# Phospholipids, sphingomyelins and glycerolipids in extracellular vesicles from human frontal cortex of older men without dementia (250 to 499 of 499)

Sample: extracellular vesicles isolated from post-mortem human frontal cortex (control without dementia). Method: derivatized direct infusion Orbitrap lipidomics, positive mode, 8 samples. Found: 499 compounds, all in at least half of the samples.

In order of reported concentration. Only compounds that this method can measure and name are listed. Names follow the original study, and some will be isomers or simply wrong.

• PS 42:6: detected in 7 of 8
• PE 40:3
• PS 37:1: detected in 7 of 8
• PE 32:0
• TG 52:1
• PC 30:1
• PE 44:12
• PC O-36:2
• PS O-41:7: detected in 6 of 8
• PE P-38:3
• PC 40:8
• PE P-37:2
• LPS 20:4: detected in 7 of 8
• MG 17:1
• SM 33:1;O2
• MG O-18:1
• PC O-32:1
• PS O-32:5: detected in 7 of 8
• LPE 18:2
• PS O-42:8: detected in 6 of 8
• TG 56:6
• PE 42:8
• PC 37:1
• TG 54:2
• PE 42:5
• PE 40:8
• PS 44:10: detected in 6 of 8
• PE 38:7
• PE 42:4
• TG 52:4
• PE P-39:3
• TG 48:1
• PC O-40:2
• DG O-33:4
• PC O-40:1
• MG 22:2
• PC P-32:0
• LPE 22:2
• TG 48:0
• PC P-33:2
• LPE 22:1
• PE P-35:3
• DG O-33:2
• PC 35:0
• PC 37:6
• TG 56:5
• PS 36:4: detected in 6 of 8
• PS 30:2
• TG 50:0
• TG 60:10
• PE 35:2
• LPE P-18:0: detected in 7 of 8
• PC 31:1
• PE O-38:3
• TG 58:8
• TG 54:6
• PC O-36:1
• PC 37:2
• PE P-41:5
• LPE 20:5
• PS 42:7: detected in 6 of 8
• LPS O-20:1: detected in 7 of 8
• PC 35:4
• PE P-37:6
• SM 39:1;O2
• PE P-38:1: detected in 6 of 8
• PC 44:2
• PC O-42:3: detected in 7 of 8
• MG O-24:2: detected in 7 of 8
• LPC O-17:0: detected in 5 of 8
• PE P-34:2
• LPS O-22:2: detected in 7 of 8
• PS P-35:3: detected in 5 of 8
• PS O-36:4: detected in 5 of 8
• SM 44:1;O2
• PE 39:5
• PE P-36:3: detected in 7 of 8
• DG 36:1
• PS 35:0: detected in 5 of 8
• LPS O-24:2: detected in 6 of 8
• TG 48:2
• DG O-29:1
• LPS P-18:2: detected in 6 of 8
• MG 17:0
• DG 34:0
• PC 33:2
• TG 50:3
• MG 20:2
• DG 32:0
• DG P-42:3: detected in 6 of 8
• PC 42:10: detected in 7 of 8
• PE 44:9
• PC P-34:1: detected in 7 of 8
• LPE O-18:1
• TG 65:0
• PC 40:3
• TG 56:4
• LPS O-18:3: detected in 5 of 8
• DG O-33:3
• LPE 15:0
• PS O-35:1: detected in 5 of 8
• MG 22:5
• PC 39:6
• DG O-32:4
• PE O-36:3
• PC 35:5: detected in 7 of 8
• TG 52:0
• DG O-28:1
• PE O-34:0
• PE 41:5
• TG 56:8
• PC P-36:2
• PS 28:1: detected in 6 of 8
• TG 46:1
• DG O-37:1: detected in 6 of 8
• PC 42:7: detected in 7 of 8
• DG 36:2
• PE P-37:1
• MG 18:2
• TG 58:9
• TG P-44:1
• PE P-35:2
• PC O-34:2: detected in 6 of 8
• PE P-32:0
• PC P-33:0
• TG 58:7
• PC P-40:1: detected in 6 of 8
• PE O-38:2
• DG O-36:1: detected in 5 of 8
• DG 40:6
• TG 46:0
• PE P-42:5: detected in 5 of 8
• PE 37:2
• DG P-45:6: detected in 7 of 8
• PE O-34:2: detected in 6 of 8
• SM 44:3;O2
• TG P-42:4: detected in 7 of 8
• PC 37:3: detected in 7 of 8
• DG 36:4
• PC 28:0
• LPE O-18:0
• TG 49:1
• PE O-38:1
• TG P-42:1
• TG 47:1
• LPE 17:0
• MG 18:3
• TG 54:1
• MG O-20:1: detected in 6 of 8
• PC O-38:6: detected in 7 of 8
• LPE O-16:0
• PE 39:3
• DG O-32:1
• DG 38:1
• PE 41:4
• PE 40:2: detected in 7 of 8
• DG P-40:1: detected in 7 of 8
• TG P-61:5: detected in 5 of 8
• PC 29:0
• PE O-40:3
• TG 51:2
• TG 60:11
• TG P-42:0: detected in 7 of 8
• PE P-42:4: detected in 5 of 8
• DG 36:0
• LPE 17:1
• PC 36:6: detected in 7 of 8
• TG 47:0: detected in 6 of 8
• PE P-40:3: detected in 4 of 8
• DG 38:5
• TG 49:2: detected in 7 of 8
• PC P-33:1: detected in 7 of 8
• DG O-35:1
• PE P-42:6: detected in 4 of 8
• PE P-32:1: detected in 7 of 8
• PC P-36:4: detected in 4 of 8
• MG O-18:0: detected in 6 of 8
• PC P-30:0: detected in 7 of 8
• TG P-62:5
• PC P-37:4: detected in 5 of 8
• PE P-35:5
• PC 37:5: detected in 7 of 8
• TG 60:12
• LPE 20:0: detected in 7 of 8
• PC 40:2: detected in 5 of 8
• TG 56:2
• PC O-41:2: detected in 5 of 8
• PE 41:7
• PE 37:1: detected in 7 of 8
• PE P-40:2: detected in 4 of 8
• TG 52:5
• PC O-40:4: detected in 6 of 8
• PE 36:6: detected in 7 of 8
• DG 38:2
• DG O-34:1
• PE 34:3
• TG 46:2: detected in 6 of 8
• DG P-40:6: detected in 7 of 8
• TG P-45:5: detected in 7 of 8
• PC P-36:1: detected in 4 of 8
• PC 42:2: detected in 5 of 8
• DG 38:3
• PC O-38:1: detected in 5 of 8
• DG O-31:1
• TG 51:1
• PC P-38:4: detected in 4 of 8
• PC 29:1: detected in 7 of 8
• DG O-31:2
• TG 58:6
• TG 60:9: detected in 7 of 8
• DG 32:1
• PC 42:1: detected in 4 of 8
• DG 36:3
• PE O-42:4
• MG 22:3
• PE P-33:2: detected in 5 of 8
• DG 32:3
• LPE P-16:0: detected in 4 of 8
• PE P-35:0: detected in 6 of 8
• TG 53:2
• PE O-42:6: detected in 6 of 8
• TG 62:12: detected in 7 of 8
• DG O-34:2: detected in 6 of 8
• PE 41:8: detected in 6 of 8
• DG P-38:4: detected in 7 of 8
• DG 40:4
• DG 38:6
• LPE P-18:1: detected in 4 of 8
• PE 44:8: detected in 5 of 8
• TG P-59:4: detected in 7 of 8
• TG 54:7
• PE O-42:5: detected in 6 of 8
• DG O-30:1
• PE 36:0
• PC O-30:0: detected in 4 of 8
• DG O-43:2: detected in 6 of 8
• DG O-36:4: detected in 6 of 8
• DG 30:0
• DG O-38:6: detected in 6 of 8
• TG P-50:7: detected in 6 of 8
• DG O-33:5: detected in 7 of 8
• DG 40:3: detected in 5 of 8
• DG 33:1: detected in 5 of 8
• DG 33:0
• DG O-33:1: detected in 7 of 8
• DG 35:1: detected in 7 of 8
• DG 40:5
• PE O-35:1: detected in 4 of 8
• LPE 14:0: detected in 4 of 8
• DG O-32:0: detected in 6 of 8